Plasmodium falciparum Replication factor C subunit 2, putative (PF3D7_0218000)

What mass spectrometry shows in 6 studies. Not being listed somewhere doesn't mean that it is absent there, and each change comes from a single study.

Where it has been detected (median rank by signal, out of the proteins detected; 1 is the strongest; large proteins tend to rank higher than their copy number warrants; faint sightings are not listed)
* stage V gametocytes  no. 180 of 2300 (1 study)
* gametocytes  no. 450 of 4300 (1 study)
* cultured cells  no. 590 of 3800 (2 studies, 310 to 870)
* cultured cells (Plasmodium falciparum with Homo sapiens)  no. 790 of 2500 (1 study)
* asexual blood stage (Plasmodium falciparum with Homo sapiens)  no. 1300 of 5900 (1 study)

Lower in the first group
* GID2 knockout vs wild type, in Plasmodium falciparum parasites in cultured human red blood cells, whole cell lysate: 1.7-fold (n=5)
* DPL deletion vs wild type, day 6, in Plasmodium falciparum IGP2 gametocytes in cultured human red blood cells: 2.1-fold (n=4)
* DPL deletion vs wild type, day 9, in Plasmodium falciparum IGP2 gametocytes in cultured human red blood cells: 3-fold (n=4)
* DPL deletion vs wild type, day 12, in Plasmodium falciparum IGP2 gametocytes in cultured human red blood cells: 4.3-fold (n=4)

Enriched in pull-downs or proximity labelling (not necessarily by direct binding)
* PF3D7_1451200-GFP pull-down vs control beads, in GFP-trap pull-downs from nuclear extract of mixed-stage asexual Plasmodium falciparum 3D7 parasites: 4.3-fold (n=4)